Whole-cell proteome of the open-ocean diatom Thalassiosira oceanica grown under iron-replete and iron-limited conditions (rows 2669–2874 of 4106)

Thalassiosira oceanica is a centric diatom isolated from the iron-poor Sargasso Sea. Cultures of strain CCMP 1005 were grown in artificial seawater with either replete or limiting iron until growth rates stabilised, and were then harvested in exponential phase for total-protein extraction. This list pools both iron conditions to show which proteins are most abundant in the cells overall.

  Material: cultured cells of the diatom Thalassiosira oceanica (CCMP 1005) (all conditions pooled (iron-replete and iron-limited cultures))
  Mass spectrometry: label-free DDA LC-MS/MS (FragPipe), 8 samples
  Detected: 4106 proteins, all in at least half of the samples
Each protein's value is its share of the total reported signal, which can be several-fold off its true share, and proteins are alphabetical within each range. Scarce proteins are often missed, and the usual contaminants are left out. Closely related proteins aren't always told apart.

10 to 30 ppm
RxLR effector protein (THAOC_00153); Uncharacterized protein (THAOC_00494); EF-hand domain-containing protein (THAOC_00498); Nicastrin (THAOC_00937); SRP40_C domain-containing protein (THAOC_01144); Uncharacterized protein (THAOC_01291); Protein ENHANCED DISEASE RESISTANCE 2 C-terminal domain-containing protein (THAOC_01311); J domain-containing protein (THAOC_02081); Uncharacterized protein (THAOC_02143); Uncharacterized protein (THAOC_02170); PDZ domain-containing protein (THAOC_02567); Aldehyde dehydrogenase domain-containing protein (THAOC_02701).
Uncharacterized protein (THAOC_03182); CHK kinase-like domain-containing protein (THAOC_03427); Uncharacterized protein (THAOC_04037); Uncharacterized protein (THAOC_05834); V-type proton ATPase subunit C (THAOC_06190); KOW domain-containing protein (THAOC_06260); CS domain-containing protein (THAOC_06620); VTT domain-containing protein (THAOC_07057); Aminoacyl-transfer RNA synthetases class-II family profile domain-containing protein (THAOC_09095); Activator of Hsp90 ATPase N-terminal domain-containing protein (THAOC_09195); SMARCC N-terminal domain-containing protein (THAOC_09227); WD_REPEATS_REGION domain-containing protein (THAOC_09251).
Peptidylprolyl isomerase (THAOC_09734); Uncharacterized protein (THAOC_09752); Phosphatidate cytidylyltransferase (THAOC_09755); TPR_REGION domain-containing protein (THAOC_10696); Palmitoyltransferase (THAOC_11479); Uncharacterized protein (THAOC_12270); G_PROTEIN_RECEP_F3_4 domain-containing protein (THAOC_12526); Uncharacterized protein (THAOC_14449); Uncharacterized protein (THAOC_14614); LRRcap domain-containing protein (THAOC_15077); C2 domain-containing protein (THAOC_16021); Uncharacterized protein (THAOC_16566).
Autophagy_act_C domain-containing protein (THAOC_16735); Aldehyde dehydrogenase domain-containing protein (THAOC_17178); PDZ domain-containing protein (THAOC_17186); Uncharacterized protein (THAOC_17906); Uncharacterized protein (THAOC_18733); Uncharacterized protein (THAOC_20813); PH domain-containing protein (THAOC_21193); Uncharacterized protein (THAOC_21338); 50S ribosomal protein L19, chloroplastic (THAOC_21683); VDE lipocalin domain-containing protein (THAOC_21914); phosphoribosylaminoimidazolesuccinocarboxamide synthase (THAOC_22367); RecF/RecN/SMC N-terminal domain-containing protein (THAOC_23459).
WD_REPEATS_REGION domain-containing protein (THAOC_25248); FAD/NAD(P)-binding domain-containing protein (THAOC_25422); Uncharacterized protein (THAOC_25469); 50S ribosomal protein L23 (THAOC_25606); Rhodanese domain-containing protein (THAOC_27609); DUF6824 domain-containing protein (THAOC_27708); protein-serine/threonine phosphatase (THAOC_28881); Uncharacterized protein (THAOC_30678); Glyco_transf_64 domain-containing protein (THAOC_30766); PSP1 C-terminal domain-containing protein (THAOC_31063); RxLR effector protein (THAOC_32550); RxLR effector protein (THAOC_32715).
Plus3 domain-containing protein (THAOC_32985); SCP domain-containing protein (THAOC_33453); Uncharacterized protein (THAOC_33959); Mitochondrial proton/calcium exchanger protein (THAOC_34109); Sulfotransferase domain-containing protein (THAOC_34619); Peroxiredoxin C-terminal domain-containing protein (THAOC_34752); D-isomer specific 2-hydroxyacid dehydrogenase NAD-binding domain-containing protein (THAOC_35950); SUI1 domain-containing protein (THAOC_36003); ATPase_AAA_core domain-containing protein (THAOC_36661); Glucose-6-phosphate 1-dehydrogenase (THAOC_36716); F-box domain-containing protein (THAOC_36828); Cytochrome c domain-containing protein (THAOC_37006).
ABC1 atypical kinase-like domain-containing protein (THAOC_37151); Uncharacterized protein (THAOC_37272).

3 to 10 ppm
50S ribosomal protein L31, chloroplastic (rpl31); DNA-directed RNA polymerase subunit beta'' (rpoC2); FeS cluster assembly protein SufB (sufB); Vesicle transport protein (THAOC_00660); Dolichol-phosphate mannosyltransferase subunit 1 (THAOC_00809); Uncharacterized protein (THAOC_00975); Heme oxygenase (THAOC_01050); LRRNT_2 domain-containing protein (THAOC_01219).
ABC transporter domain-containing protein (THAOC_01278); PH domain-containing protein (THAOC_01552); Serine/threonine-protein phosphatase (THAOC_02036); Protein kinase domain-containing protein (THAOC_02162); SET domain-containing protein (THAOC_02236); WW domain-containing protein (THAOC_02280); Uncharacterized protein (THAOC_02315); Uncharacterized protein (THAOC_03126).
Uncharacterized protein (THAOC_03264); Translation initiation factor IF- 2 domain-containing protein (THAOC_03296); SHSP domain-containing protein (THAOC_03577); WD_REPEATS_REGION domain-containing protein (THAOC_03653); histidine--tRNA ligase (THAOC_04281); Uncharacterized protein (THAOC_04660); ABC transmembrane type-1 domain-containing protein (THAOC_04663); CRM domain-containing protein (THAOC_04706).
Peptidase M3A/M3B catalytic domain-containing protein (THAOC_05288); IPT/TIG domain-containing protein (THAOC_05337); Uncharacterized protein (THAOC_05448); Subtilisin (THAOC_05897); Uncharacterized protein (THAOC_06195); Uncharacterized protein (THAOC_07432); LRRNT_2 domain-containing protein (THAOC_07545); Haem-binding uptake Tiki superfamily ChaN domain-containing protein (THAOC_07814).
Carboxypeptidase (THAOC_07999); Uncharacterized protein (THAOC_08276); Calcineurin-like phosphoesterase domain-containing protein (THAOC_08346); Lysyl-tRNA synthetase (THAOC_09096); Uncharacterized protein (THAOC_09631); SPRY domain-containing protein (THAOC_09652); 3-hydroxy-3-methylglutaryl coenzyme A reductase (THAOC_09896); Peroxisomal membrane protein 2 (THAOC_10054).
Flavoprotein pyridine nucleotide cytochrome reductase-like FAD-binding domain-containing protein (THAOC_10453); RRM domain-containing protein (THAOC_10620); ABC transporter domain-containing protein (THAOC_10906); CBS domain-containing protein (THAOC_11112); Alpha 1,4-glycosyltransferase domain-containing protein (THAOC_11465); NUP50 domain-containing protein (THAOC_12062); Peroxiredoxin-like 2A (THAOC_12266); Leishmanolysin-like peptidase (THAOC_13127).
HPP transmembrane region domain-containing protein (THAOC_13251); CP12 domain-containing protein (THAOC_13843); MOSC domain-containing protein (THAOC_13884); Uncharacterized protein (THAOC_13888); Uncharacterized protein (THAOC_13950); DOMON domain-containing protein (THAOC_14224); Peptidase S9A N-terminal domain-containing protein (THAOC_14228); Uncharacterized protein (THAOC_14485).
Dynamin-type G domain-containing protein (THAOC_14506); Cyclopropane-fatty-acyl-phospholipid synthase (THAOC_14548); GATA-type domain-containing protein (THAOC_14623); Catalase-peroxidase (THAOC_14656); PPPDE domain-containing protein (THAOC_15223); UNC-50 family protein (THAOC_15303); Inosine triphosphate pyrophosphatase (THAOC_16124); BTB domain-containing protein (THAOC_16379).
GpcrRhopsn4 domain-containing protein (THAOC_16729); Thioredoxin domain-containing protein (THAOC_16869); HSF_DOMAIN domain-containing protein (THAOC_16896); Uncharacterized protein (THAOC_18016); MMS1_N domain-containing protein (THAOC_18726); Uncharacterized protein (THAOC_18893); EF-hand domain-containing protein (THAOC_19385); MBD domain-containing protein (THAOC_19998).
Rieske domain-containing protein (THAOC_20312); Uncharacterized protein (THAOC_20629); VHL domain-containing protein (THAOC_20685); Class II aldolase/adducin N-terminal domain-containing protein (THAOC_21376); ANK_REP_REGION domain-containing protein (THAOC_21712); Uncharacterized protein (THAOC_22013); HMG box domain-containing protein (THAOC_22582); UBC core domain-containing protein (THAOC_22597).
Histone deacetylase (THAOC_22614); CDP-alcohol phosphatidyltransferase (THAOC_23030); Nudix hydrolase domain-containing protein (THAOC_24194); Uncharacterized protein (THAOC_25080); Zeta_toxin domain-containing protein (THAOC_25247); Glycoside hydrolase family 5 domain-containing protein (THAOC_25975); Uncharacterized protein (THAOC_26368); GSDH domain-containing protein (THAOC_26601).
Carb-bd_dom_fam9 domain-containing protein (THAOC_27371); Protein YIPF (THAOC_27439); LRRNT_2 domain-containing protein (THAOC_28874); P4Hc domain-containing protein (THAOC_29333); peptidylprolyl isomerase (THAOC_29346); CASP-like protein (THAOC_29383); Kazal-like domain-containing protein (THAOC_29448); phosphoribosylaminoimidazole carboxylase (THAOC_30460).
SET domain-containing protein (THAOC_30757); Malate dehydrogenase (THAOC_30817); Acyltransferase (THAOC_31159); S1 motif domain-containing protein (THAOC_31164); Calmodulin (THAOC_31406); AB hydrolase-1 domain-containing protein (THAOC_31408); OTU domain-containing protein (THAOC_31784); Uncharacterized protein (THAOC_31850).
Nup54 domain-containing protein (THAOC_32405); ABC transporter domain-containing protein (THAOC_32600); indole-3-glycerol-phosphate synthase (THAOC_33249); Ribosomal protein L7/L12 C-terminal domain-containing protein (THAOC_33556); PDZ domain-containing protein (THAOC_33630); Uncharacterized protein (THAOC_33661); PAS domain-containing protein (THAOC_33732); PCI domain-containing protein (THAOC_33976).
Plant heme peroxidase family profile domain-containing protein (THAOC_34061); Uncharacterized protein (THAOC_34297); RING-type domain-containing protein (THAOC_34484); Uncharacterized protein (THAOC_34692); CID domain-containing protein (THAOC_34848); Phospholipid/glycerol acyltransferase domain-containing protein (THAOC_34940); LRRNT_2 domain-containing protein (THAOC_35013); Uracil phosphoribosyltransferase (THAOC_35475).
Deacetylase sirtuin-type domain-containing protein (THAOC_35516); Uncharacterized protein (THAOC_35529); SLC26A/SulP transporter domain-containing protein (THAOC_35747); U-box domain-containing protein (THAOC_35750); PABS domain-containing protein (THAOC_35779); Uncharacterized protein (THAOC_36228); Translation initiation factor beta propellor-like domain-containing protein (THAOC_36402); Ammonium transporter AmtB-like domain-containing protein (THAOC_36477).
DUF393 domain-containing protein (THAOC_36727); Parahox neighbor (THAOC_36964); DUF92 domain-containing protein (THAOC_37377); E2 ubiquitin-conjugating enzyme (THAOC_37859).